# ythdf2, YTH domain-containing family protein 2, Danio rerio [E7F1H9]

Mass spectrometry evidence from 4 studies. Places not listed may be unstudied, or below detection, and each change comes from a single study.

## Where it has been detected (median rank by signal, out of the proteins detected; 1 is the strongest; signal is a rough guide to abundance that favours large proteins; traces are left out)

- embryo [rank 1900 of 7700 (1 study)]
- PAC2 cells [rank 2800 of 6400 (1 study)]
- larval trunk [rank 4100 of 6800 (1 study)]
- atrium [rank 3600 of 5300 (1 study)]

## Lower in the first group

- day 28 (late stationary phase) vs day 4 (early exponential phase) [zebrafish PAC2 embryonic cell line cultured cells]: 1.5-fold (n=3)